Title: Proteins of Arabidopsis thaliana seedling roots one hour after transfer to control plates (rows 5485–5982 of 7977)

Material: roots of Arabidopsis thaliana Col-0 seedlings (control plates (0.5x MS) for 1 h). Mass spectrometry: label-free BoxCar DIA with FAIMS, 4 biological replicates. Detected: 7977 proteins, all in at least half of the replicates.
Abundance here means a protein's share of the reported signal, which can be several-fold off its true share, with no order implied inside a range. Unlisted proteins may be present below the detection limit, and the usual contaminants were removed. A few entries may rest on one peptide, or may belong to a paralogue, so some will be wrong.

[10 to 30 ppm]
gene_or_accession	protein_name
4CLL9	4-coumarate--CoA ligase-like 9
ABC1K3	Protein ACTIVITY OF BC1 COMPLEX KINASE 3, chloroplastic
ABH1	Nuclear cap-binding protein subunit 1
ACT12/ACT4	Actin-12
ACX3.2	Putative acyl-coenzyme A oxidase 3.2, peroxisomal
AED3	Aspartyl protease AED3
AHB2	Anaerobic nitrite reductase AHB2
AHK3	Histidine kinase 3
AHL21	AT-hook motif nuclear-localized protein 21
AKT1	Potassium channel AKT1
AL6	PHD finger protein ALFIN-LIKE 6
ALA4	Probable phospholipid-transporting ATPase 4
ALB3L3	ALBINO3-like protein 3, mitochondrial
ALDH22A1	Aldehyde dehydrogenase 22A1
ALF4	Aberrant root formation protein 4
AMC9	Metacaspase-9
AMY3	Alpha-amylase 3, chloroplastic
ANT1	Amino acid transporter ANT1
AOR	NADPH-dependent alkenal/one oxidoreductase, chloroplastic
AP5M	AP-5 complex subunit mu
APC7	Anaphase-promoting complex subunit 7
APR1	5'-adenylylsulfate reductase 1, chloroplastic
APR2	5'-adenylylsulfate reductase 2, chloroplastic
APY2	Apyrase 2
ARID5	AT-rich interactive domain-containing protein 5
ARL8D	ADP-ribosylation factor-like protein 8d
ARPC1A/ARPC1B	Actin-related protein 2/3 complex subunit 1A
At1g03140	splicing factor Prp18 family protein
AT1G03280	Transcription factor TFIIE%2C alpha subunit
At1g04780	Ankyrin repeat family protein
At1g06070	Basic-leucine zipper (bZIP) transcription factor family protein
At1g07360	Zinc finger CCCH domain-containing protein 4
AT1G08530	chitinase-like protein
At1g08940	Phosphoglycerate mutase-like protein AT74H
At1g09290	Uncharacterized protein At1g09290
At1g12930	ARM repeat superfamily protein
AT1G13730	Nuclear transport factor 2 (NTF2) family protein with RNA binding (RRM-RBD-RNP motifs) domain-containing protein
AT1G14130.1	2-oxoglutarate (2OG) and Fe(II)-dependent oxygenase superfamily protein
At1g15270	Translation machinery associated TMA7
At1g15370	SNARE-like superfamily protein
AT1G15420.1	WD repeat protein
AT1G19480	DNA glycosylase superfamily protein
At1g19600	pfkB-like carbohydrate kinase family protein
At1g19880	Regulator of chromosome condensation (RCC1) family protein
AT1G19900.1	glyoxal oxidase-related protein
AT1G20410	Pseudouridine synthase family protein
At1g20540	Transducin/WD40 repeat-like superfamily protein
At1g20890	caveolin-1 protein
At1g21770	Acyl-CoA N-acyltransferases (NAT) superfamily protein
AT1G24160	triadin
AT1G24340.1	FAD/NAD(P)-binding oxidoreductase family protein
AT1G25420	Regulator of Vps4 activity in the MVB pathway protein
At1g26500	Putative pentatricopeptide repeat-containing protein At1g26500
AT1G26660	Prefoldin chaperone subunit family protein
At1g27300	transmembrane protein
At1g27595	symplekin
At1g28400	GATA zinc finger protein
At1g30760	Monolignol oxidoreductase AtBBE-like 13
At1g31020	Thioredoxin O2, mitochondrial
At1g31850	Probable methyltransferase PMT20
At1g33020	Putative F-box protein At1g33020
At1g33610	Leucine-rich repeat (LRR) family protein
At1g35780	N-lysine methyltransferase
AT1G42470.1	Patched family protein
AT1G48090	calcium-dependent lipid-binding family protein
At1g51350	ARM repeat superfamily protein
At1g53430	Probable LRR receptor-like serine/threonine-protein kinase At1g53430
At1g53625	Uncharacterized protein
At1g55090	Glutamine-dependent NAD(+) synthetase
AT1G55830	coiled-coil protein
At1g55840	Sec14p-like phosphatidylinositol transfer family protein
AT1G55980	FAD/NAD(P)-binding oxidoreductase family protein
At1g65010	Putative WEB family protein At1g65010, chloroplastic
At1g65030	Transducin/WD40 repeat-like superfamily protein
AT1G70180	Sterile alpha motif (SAM) domain-containing protein
AT1G70190	ribosomal protein L7/L12 domain-containing protein
At1g71500	Rieske (2Fe-2S) domain-containing protein
AT1G76440	HSP20-like chaperones superfamily protein
AT1G78040	Pollen Ole e 1 allergen and extensin family protein
AT1G80720	Mitochondrial glycoprotein family protein
At1g80890	GAG1At protein
At2g01410	NHL domain-containing protein
At2g02780	Probable LRR receptor-like serine/threonine-protein kinase At2g02780
At2g03430	Ankyrin repeat family protein
At2g03690	Ubiquinone biosynthesis protein COQ4 homolog, mitochondrial
AT2G04170	TRAF-like family protein
AT2G10950	BSD domain-containing protein
AT2G16930	Ribosomal protein L27 family protein
At2g17705	methionine-S-oxide reductase
AT2G17930.1	Phosphatidylinositol 3- and 4-kinase family protein with FAT domain-containing protein
At2g19870	tRNA/rRNA methyltransferase (SpoU) family protein
At2g20690	lumazine-binding family protein
AT2G20950	phospholipase-like protein (PEARLI 4) family protein
AT2G25320	TRAF-like family protein
AT2G25760	Protein kinase family protein
At2g25830	Probable transcriptional regulatory protein At2g25830
At2g28990	Probable leucine-rich repeat receptor-like protein kinase At2g28990
At2g31240	Tetratricopeptide repeat (TPR)-like superfamily protein
At2g32170	S-adenosyl-L-methionine-dependent methyltransferases superfamily protein
At2g33585	subtilisin-like protease
AT2G34540	Uncharacterized protein
At2g35920	DExH-box ATP-dependent RNA helicase DExH1
At2g36430	transmembrane protein%2C putative (DUF247)
AT2G37370	centrosomal protein of 135 kDa-like protein
At2g37870	Bifunctional inhibitor/lipid-transfer protein/seed storage 2S albumin superfamily protein
At2g38000	chaperone protein dnaJ-like protein
At2g38790	Uncharacterized protein At2g38790
At2g38840	Guanylate-binding family protein
AT2G39725	LYR family of Fe/S cluster biogenesis protein
AT2G44525	NADH dehydrogenase ubiquinone 1 alpha subcomplex assembly factor-like protein (DUF498/DUF598)
AT2G44970	alpha/beta-Hydrolases superfamily protein
At2g45070	Protein transport protein Sec61 subunit beta
At2g47850	Zinc finger CCCH domain-containing protein 32
At3g03040	F-box protein At3g03040
At3g04560	nucleolar/coiled-body phosphoprotein
At3g04930	Probable transcription factor At3g04930
AT3G05000.1	Transport protein particle (TRAPP) component
At3g05190	Branched-chain-amino-acid aminotransferase-like protein 1
AT3G08840	D-alanine-D-alanine ligase family
AT3G09540	Pectin lyase-like superfamily protein
At3g12130	Zinc finger CCCH domain-containing protein 36
At3g15450	aluminum induced protein with YGL and LRDR motifs
At3g17430	Probable sugar phosphate/phosphate translocator At3g17430
AT3G17712	Protein NRDE2 homolog
At3g18940	clast3-like protein
AT3G19370	filament-like protein (DUF869)
At3g19660	Uncharacterized protein
AT3G19780.1	hypothetical protein
At3g22845	Transmembrane emp24 domain-containing protein p24beta3
At3g23325/At4g14342	Uncharacterized protein At3g23325
At3g24040	Core-2/I-branching beta-1%2C6-N-acetylglucosaminyltransferase family protein
At3g24190	Protein kinase superfamily protein
At3g25700	Eukaryotic aspartyl protease family protein
At3g26770	NAD(P)-binding Rossmann-fold superfamily protein
AT3G28760	3-dehydroquinate synthase
At3g29075	glycine-rich protein
At3g44380	Late embryogenesis abundant (LEA) hydroxyproline-rich glycoprotein family
AT3G44620	protein-tyrosine phosphatase
At3g48380	Probable Ufm1-specific protease
At3g50300	HXXXD-type acyl-transferase family protein
AT3G50370	Uncharacterized protein
At3g51050	FG-GAP repeat-containing protein
At3g52470	Late embryogenesis abundant (LEA) hydroxyproline-rich glycoprotein family
At3g52610	GATA zinc finger protein
AT3G52660.1	RNA-binding (RRM/RBD/RNP motifs) family protein
At3g55800	Sedoheptulose-1,7-bisphosphatase, chloroplastic
AT3G56720	pre-mRNA-splicing factor
AT3G57780	nucleolar-like protein
At3g57940	RNA cytidine acetyltransferase 2
AT3G58640	Mitogen activated protein kinase kinase kinase-like protein
AT3G59650	mitochondrial ribosomal protein L51/S25/CI-B8 family protein
At3g59840	allyl alcohol dehydrogenase-like protein
At3g62140	NEFA-interacting nuclear protein
At3g62280	GDSL esterase/lipase At3g62280
At4g01410	Late embryogenesis abundant (LEA) hydroxyproline-rich glycoprotein family
At4g01700	Chitinase family protein
At4g08960	phosphotyrosyl phosphatase activator (PTPA) family protein
AT4G09200	SPla/RYanodine receptor (SPRY) domain-containing protein
AT4G12580	At4g12580
At4g15770	RNA binding protein
At4g16580	Probable protein phosphatase 2C 55
AT4G17250.1	transmembrane protein
At4g17650	Polyketide cyclase / dehydrase and lipid transport protein
AT4G18905	Transducin/WD40 repeat-like superfamily protein
At4g19610	nucleotide/nucleic acid binding protein
At4g20720	dentin sialophosphoprotein-like protein
AT4G21110	G10 family protein
At4g21865	At4g21865
AT4G22350	Ubiquitin C-terminal hydrolases superfamily protein
At4g24270	EMBRYO DEFECTIVE 140
At4g26550	Got1/Sft2-like vescicle transport protein family
At4g28360	Ribosomal protein L22p/L17e family protein
AT4G30480.2	Tetratricopeptide repeat (TPR)-like superfamily protein
At4g32260	ATPase%2C F0 complex%2C subunit B/B'%2C bacterial/chloroplast
At4g32610	copper ion binding protein
At4g32940	Vacuolar-processing enzyme gamma-isozyme
At4g34150	Calcium-dependent lipid-binding (CaLB domain) family protein
At4g34500	Probable receptor-like serine/threonine-protein kinase At4g34500
At4g34800	SAUR-like auxin-responsive protein family
AT4G38500.1	AT4g38500/F20M13_60
At4g38640	Plasma-membrane choline transporter family protein
AT4G39420	spatacsin carboxy-terminus protein
At5g01390	DNAJ heat shock family protein
At5g03370	acylphosphatase family
At5g03460	transmembrane protein
AT5G04550	type-1 restriction enzyme mjaxp r protein (DUF668)
At5g05160	Probable leucine-rich repeat receptor-like protein kinase At5g05160
At5g08310	Putative pentatricopeptide repeat-containing protein At5g08310, mitochondrial
AT5G09890	Protein kinase family protein
At5g10600	cytochrome P450%2C family 81%2C subfamily K%2C polypeptide 2
AT5G13890	plant viral-response family protein (DUF716)
AT5G15640	Mitochondrial substrate carrier family protein
At5g16210	HEAT repeat-containing protein
At5g16400	Thioredoxin F2, chloroplastic
At5g16730	WEB family protein At5g16730, chloroplastic
AT5G17510	mediator of RNA polymerase II transcription subunit-like protein
At5g17760	AAA-ATPase At5g17760
AT5G19290.1	alpha/beta-Hydrolases superfamily protein
At5g19485	transferases/nucleotidyltransferase
AT5G19590	DUF538 family protein (Protein of unknown function%2C DUF538)
At5g22120	coiled-coil protein
AT5G26110	Protein kinase superfamily protein
At5g27460	Pentatricopeptide repeat-containing protein At5g27460
At5g27760	Hypoxia-responsive family protein
At5g28830	calcium-binding EF hand family protein
AT5G36700.1	2-phosphoglycolate phosphatase 1
At5g38660	acclimation of photosynthesis to environment
At5g38840	SMAD/FHA domain-containing protein
At5g39840	DExH-box ATP-dependent RNA helicase DExH18, mitochondrial
At5g40670	Cystinosin homolog
AT5G43100.1	Eukaryotic aspartyl protease family protein
AT5G45480.1	transmembrane protein%2C putative (DUF594)
AT5G47680.1	tRNA (guanine(9)-N1)-methyltransferase-like protein
AT5G48430.1	Eukaryotic aspartyl protease family protein
AT5G50330	Protein kinase superfamily protein
AT5G50550.1	Transducin/WD40 repeat-like superfamily protein
AT5G51350.1	Leucine-rich repeat transmembrane protein kinase family protein
At5g53770	Nucleotidyltransferase family protein
At5g54145	Transmembrane protein
AT5G55180	O-Glycosyl hydrolases family 17 protein
AT5G56020.1	Got1/Sft2-like vescicle transport protein family
At5g56260	Putative 4-hydroxy-4-methyl-2-oxoglutarate aldolase 3
AT5G57410	Afadin/alpha-actinin-binding protein
AT5G57700	BNR/Asp-box repeat family protein
At5g58800	Probable NAD(P)H dehydrogenase (quinone) FQR1-like 3
AT5G61240	Leucine-rich repeat (LRR) family protein
At5g61250	Heparanase-like protein 2
At5g61350	Probable receptor-like protein kinase At5g61350
At5g65180	ENTH/VHS family protein
At5g65250	transmembrane protein
At5g66090	cell wall integrity/stress response component
At5g66810	Ran-binding protein in the microtubule-organising centre protein
ATJ6	Chaperone protein dnaJ 6
ATPC1	ATP synthase gamma chain 1, chloroplastic
AXR4	Protein AUXIN RESPONSE 4
BAGP1	BAG-associated GRAM protein 1
BI-1	Bax inhibitor 1
BIG1	Brefeldin A-inhibited guanine nucleotide-exchange protein 1
BIO3-BIO1	Bifunctional dethiobiotin synthetase/7,8-diamino-pelargonic acid aminotransferase, mitochondrial
BPA1	Binding partner of ACD11 1
BXL2	Probable beta-D-xylosidase 2
CAD9	Probable cinnamyl alcohol dehydrogenase 9
CAMTA5	Calmodulin-binding transcription activator 5
CAP-D2	Condensin-1 complex subunit CAP-D2
CASP	Protein CASP
CCaP3	Cytosolic calcium-binding protein 3
CCMH	Cytochrome c-type biogenesis CcmH-like mitochondrial protein
CCR4-1	Carbon catabolite repressor protein 4 homolog 1
CDSP32	Thioredoxin-like protein CDSP32, chloroplastic
CESA10	Probable cellulose synthase A catalytic subunit 10 [UDP-forming]
CESA4	Cellulose synthase A catalytic subunit 4 [UDP-forming]
CID10	Polyadenylate-binding protein-interacting protein 10
CID3	Polyadenylate-binding protein-interacting protein 3
CINV2	Alkaline/neutral invertase CINV2
CKB1	Casein kinase II subunit beta-1
CML12	Calmodulin-like protein 12
CML26	Probable calcium-binding protein CML26
CML35	Probable calcium-binding protein CML35
CML42	Calcium-binding protein CML42
CML43	Probable calcium-binding protein CML43
COX11	Cytochrome c oxidase assembly protein COX11, mitochondrial
CP2	2-oxoglutarate and iron-dependent oxygenase domain-containing protein CP2
CP29A	29 kDa ribonucleoprotein, chloroplastic
CPK4	Calcium-dependent protein kinase 4
CRK4	CDPK-related kinase 4
CSTF64	Cleavage stimulating factor 64
CTU2	Cytoplasmic tRNA 2-thiolation protein 2
CYP21-2	Peptidyl-prolyl cis-trans isomerase CYP21-2
CYP65	Peptidyl-prolyl cis-trans isomerase CYP65
CYP71B3	Cytochrome P450 71B3
CYP84A1	Cytochrome P450 84A1
D6PKL3/D6PKL1/D6PK	Serine/threonine-protein kinase D6PKL3
DAD2	Dolichyl-diphosphooligosaccharide--protein glycosyltransferase subunit DAD2
DEG15	Glyoxysomal processing protease, glyoxysomal
DGK2	Diacylglycerol kinase 2
DIM1B	Ribosomal RNA small subunit methyltransferase, mitochondrial
DMP2	Protein DMP2
DPB2	DNA polymerase epsilon subunit B
DTX29	Protein DETOXIFICATION 29
DTX30	Protein DETOXIFICATION 30
DUF7	DUF724 domain-containing protein 7
EB1A	Microtubule-associated protein RP/EB family member 1A
EDR2/EDR2L	Protein ENHANCED DISEASE RESISTANCE 2
EMF1	Protein EMBRYONIC FLOWER 1
EML	Embryogenesis-like protein
ENDO4	Endonuclease 4
ERD2B	ER lumen protein-retaining receptor B
EREL1	PX domain-containing protein EREL1
EX2	Protein EXECUTER 2, chloroplastic
EXPA3	Expansin-A3
FDH	3-ketoacyl-CoA synthase 10
FH	Frataxin, mitochondrial
FLAP1	FLUCTUATING-LIGHT-ACCLIMATION protein 1, chloroplastic
FLN2	Fructokinase-like 2, chloroplastic
FOX2	Berberine bridge enzyme-like 4
FRL4A	FRIGIDA-like protein 4a
FTSH5	ATP-dependent zinc metalloprotease FTSH 5, chloroplastic
GAUT11	Hexosyltransferase GAUT11
GAUT4	Probable galacturonosyltransferase 4
GAUT8	Galacturonosyltransferase 8
GCL1	LanC-like protein GCL1
GCP3	Gamma-tubulin complex component 3
GDH3	Glycine cleavage system H protein 3, mitochondrial
GGB	Geranylgeranyl transferase type-1 subunit beta
GINS2	DNA replication complex GINS protein PSF2
GLP10	Germin-like protein subfamily 2 member 4
GNT2	Alpha-1,6-mannosyl-glycoprotein 2-beta-N-acetylglucosaminyltransferase
GRIK1	Serine/threonine-protein kinase GRIK1
GRIP	Protein GRIP
GSTF13	Glutathione S-transferase F13
GTF2H2	General transcription factor IIH subunit 2
GUX3	Putative UDP-glucuronate:xylan alpha-glucuronosyltransferase 3
HCS1	Biotin--protein ligase 1, chloroplastic
HDA5	Histone deacetylase 5
HMGB10	High mobility group B protein 10
HSFA1B	Heat stress transcription factor A-1b
HSP26.5	26.5 kDa heat shock protein, mitochondrial
HSP70-5	Heat shock 70 kDa protein 5
HXK3	Hexokinase-3
ICR3	Interactor of constitutive active ROPs 3
IDN2	Protein INVOLVED IN DE NOVO 2
IF3-1	Translation initiation factor IF3-1, mitochondrial
IMK2	Probably inactive leucine-rich repeat receptor-like protein kinase IMK2
INT4	Inositol transporter 4
IPK1	Inositol-pentakisphosphate 2-kinase
IQD2	Protein IQ-DOMAIN 2
IRE1B	Serine/threonine-protein kinase/endoribonuclease IRE1b
IRX14	Beta-1,4-xylosyltransferase IRX14
ISA3	Isoamylase 3, chloroplastic
ISPF	2-C-methyl-D-erythritol 2,4-cyclodiphosphate synthase, chloroplastic
JAL16	Jacalin-related lectin 16
JAL8	Jacalin-related lectin 8
KAPP	Protein phosphatase 2C 70
KCS20	3-ketoacyl-CoA synthase 20
KIN7K	Kinesin-like protein KIN-7K, chloroplastic
KU70	ATP-dependent DNA helicase 2 subunit KU70
LAC10	Laccase-10
LAC5	Laccase-5
LAF3	Protein LONG AFTER FAR-RED 3
LARP6A	La-related protein 6A
LCV2	Protein LIKE COV 2
LFNR2	Ferredoxin--NADP reductase, leaf isozyme 2, chloroplastic
LHCB5	Chlorophyll a-b binding protein CP26, chloroplastic
LIP2	Octanoyltransferase LIP2, mitochondrial
LPCAT1	Lysophospholipid acyltransferase 1
LPP1	Lipid phosphate phosphatase 1
LTPG28	Non-specific lipid transfer protein GPI-anchored 28
LUG	Transcriptional corepressor LEUNIG
M3KE1	MAP3K epsilon protein kinase 1
MBD11	Methyl-CpG-binding domain-containing protein 11
MBD2	Methyl-CpG-binding domain-containing protein 2
MCTP14	Multiple C2 domain and transmembrane region protein 14
MCTP2	Multiple C2 domain and transmembrane region protein 2
MEB1	Membrane protein of ER body 1
MED14	Mediator of RNA polymerase II transcription subunit 14
MES1	Methylesterase 1
Mge2	GrpE protein homolog 2, mitochondrial
MIC10	MICOS complex subunit MIC10
MIND1	Septum site-determining protein minD homolog, chloroplastic
MKK5	Mitogen-activated protein kinase kinase 5
MPH1	Protein MAINTENANCE OF PSII UNDER HIGH LIGHT 1
MS3	5-methyltetrahydropteroyltriglutamate--homocysteine methyltransferase 3, chloroplastic
MSL2	Mechanosensitive ion channel protein 2, chloroplastic
MSRA5	Peptide methionine sulfoxide reductase A5
NADKC	Calmodulin calcium-dependent NAD kinase
NAGLU	Alpha-N-acetylglucosaminidase
NEK5	Serine/threonine-protein kinase Nek5
NIA1	Nitrate reductase [NADH] 1
NPC3	Non-specific phospholipase C3
NPR4	Regulatory protein NPR4
NRPA1	DNA-directed RNA polymerase I subunit 1
NTAQ1	Protein N-terminal glutamine amidohydrolase
NUDT11	Nudix hydrolase 11
NUDT25	Nudix hydrolase 25
NUP98A	Nuclear pore complex protein NUP98A
OEP61	Outer envelope protein 61
OFUT14	O-fucosyltransferase 14
OS9	Protein OS-9 homolog
OVA2	Isoleucine--tRNA ligase, chloroplastic/mitochondrial
OVA6	Proline--tRNA ligase, chloroplastic/mitochondrial
P4H2	Prolyl 4-hydroxylase 2
P5CSA	Delta-1-pyrroline-5-carboxylate synthase A
P67	Pentatricopeptide repeat-containing protein At4g16390, chloroplastic
PAF1	Proteasome subunit alpha type-1-A
PAP13	Probable plastid-lipid-associated protein 13, chloroplastic
PBD1	Proteasome subunit beta type-2-A
PCMP-H14	Putative pentatricopeptide repeat-containing protein At5g40405
PCN	WD repeat-containing protein PCN
PDIL1-5	Protein disulfide isomerase-like 1-5
PDIL5-4	Protein disulfide-isomerase 5-4
PDP1	PWWP domain-containing protein 1
PDP2	PWWP domain-containing protein 2
PER11	Peroxidase 11
PER51	Peroxidase 51
PEX19-1	Peroxisome biogenesis protein 19-1
PFC1	Ribosomal RNA small subunit methyltransferase, chloroplastic
PFK6	ATP-dependent 6-phosphofructokinase 6
PGL1	Probable 6-phosphogluconolactonase 1
PGL2	Polygalacturonase 1 beta-like protein 2
PHOS34	Universal stress protein PHOS34
PHOT2	Phototropin-2
PILS5	Protein PIN-LIKES 5
POT13	Potassium transporter 13
PROT2	Proline transporter 2
PRP38	Pre-mRNA-splicing factor 38
PRP40A	Pre-mRNA-processing protein 40A
PRT6	E3 ubiquitin-protein ligase PRT6
PTAC16	Protein PLASTID TRANSCRIPTIONALLY ACTIVE 16, chloroplastic
PTC52	Protochlorophyllide-dependent translocon component 52, chloroplastic
PVA22	Vesicle-associated protein 2-2
PVA41	Vesicle-associated protein 4-1
PYRR	Riboflavin biosynthesis protein PYRR, chloroplastic
QSOX2	Sulfhydryl oxidase 2
QUA3	Probable pectin methyltransferase QUA3
RABA5C	Ras-related protein RABA5c
RABG3B	Ras-related protein RABG3b
RABH1C	Ras-related protein RABH1c
RABH1E	Ras-related protein RABH1e
RAPTOR1	Regulatory-associated protein of TOR 1
RBG4	Glycine-rich RNA-binding protein 4, mitochondrial
RBOHB	Respiratory burst oxidase homolog protein B
RBP47C'	Polyadenylate-binding protein RBP47C'
RD29A	Low-temperature-induced 78 kDa protein
RGLG2	E3 ubiquitin-protein ligase RGLG2
RH13	DEAD-box ATP-dependent RNA helicase 13
RH3	DEAD-box ATP-dependent RNA helicase 3, chloroplastic
RH43	Putative DEAD-box ATP-dependent RNA helicase 43
RHF2A	E3 ubiquitin-protein ligase RHF2A
RLT2	Homeobox-DDT domain protein RLT2
RMD5	Protein RMD5 homolog
rpl2-A	Large ribosomal subunit protein uL2cz/uL2cy
RPL24	Large ribosomal subunit protein uL24c
RPL6	Large ribosomal subunit protein uL6c
rps15	Small ribosomal subunit protein uS15c
RPS9	Small ribosomal subunit protein uS9c
RPT2	Root phototropism protein 2
RRP46	Exosome complex exonuclease RRP46 homolog
RSZ21	Serine/arginine-rich splicing factor RSZ21
SAC3	Phosphoinositide phosphatase SAC3
SBE2.1	1,4-alpha-glucan-branching enzyme 2-1, chloroplastic/amyloplastic
SBT2.6	Subtilisin-like protease SBT2.6
SBTI1.1	Subtilisin-like protease SBT1.1
SCL13	Scarecrow-like protein 13
SCL14	Scarecrow-like protein 14
SCPL11	Serine carboxypeptidase-like 11
SCPL35	Serine carboxypeptidase-like 35
SCPL8	Serine carboxypeptidase-like 8
SEC5A	Exocyst complex component SEC5A
SETH3	Probable arabinose 5-phosphate isomerase
SHM7	Serine hydroxymethyltransferase 7
SIK1	Serine/threonine-protein kinase 1
SKIP15	SKP1-interacting partner 15
SMC1	Structural maintenance of chromosomes protein 1
SMC5	Structural maintenance of chromosomes protein 5
SNL1	Paired amphipathic helix protein Sin3-like 1
SOBIR1	Leucine-rich repeat receptor-like serine/threonine/tyrosine-protein kinase SOBIR1
SP1L3	Protein SPIRAL1-like 3
SPI	Protein SPIRRIG
SPS4	Sucrose-phosphate synthase 4
SQD2	Sulfoquinovosyl transferase SQD2
SUS3	Sucrose synthase 3
SUS4	Sucrose synthase 4
SYP32	Syntaxin-32
SYT4	Synaptotagmin-4
TBL16	Protein trichome birefringence-like 16
TDR	Leucine-rich repeat receptor-like protein kinase TDR
TET6	Tetraspanin-6
TET7	Tetraspanin-7
TGG1	Myrosinase 1
TIG	Trigger factor-like protein TIG, Chloroplastic
TMN6	Transmembrane 9 superfamily member 6
TOM2A	Tobamovirus multiplication protein 2A
TOPP9	Serine/threonine-protein phosphatase PP1 isozyme 9
TOR1	Microtubule-associated protein TORTIFOLIA1
TSC10A	3-dehydrosphinganine reductase TSC10A
UBP1B	Oligouridylate-binding protein 1B
UBP2	Ubiquitin carboxyl-terminal hydrolase 2
UBP9	Ubiquitin carboxyl-terminal hydrolase 9
UCH3	Ubiquitin carboxyl-terminal hydrolase 3
UGT74F1	Flavonol 7-O-beta-glucosyltransferase UGT74F1
VAMP724	Vesicle-associated membrane protein 724
VCR	Varicose-related protein
VOZ2	Transcription factor VOZ2
VPS35B	Vacuolar protein sorting-associated protein 35B
VPS37-1	Vacuolar protein-sorting-associated protein 37 homolog 1
VPS9A	Vacuolar protein sorting-associated protein 9A
WCRKC2	Thioredoxin-like 3-2, chloroplastic
WDL5	Protein WVD2-like 5
WDR5A	COMPASS-like H3K4 histone methylase component WDR5A
WIH1	Protein CYSTEINE-RICH TRANSMEMBRANE MODULE 13
WIT1	WPP domain-interacting tail-anchored protein 1
WNK5	Probable serine/threonine-protein kinase WNK5
WRKY1	WRKY transcription factor 1
XERO2	Dehydrin Xero 2
XTH7	Probable xyloglucan endotransglucosylase/hydrolase protein 7
XYN2	Endo-1,4-beta-xylanase 2
ZFWD2	Zinc finger CCCH domain-containing protein 63
ZYP1A	Synaptonemal complex protein 1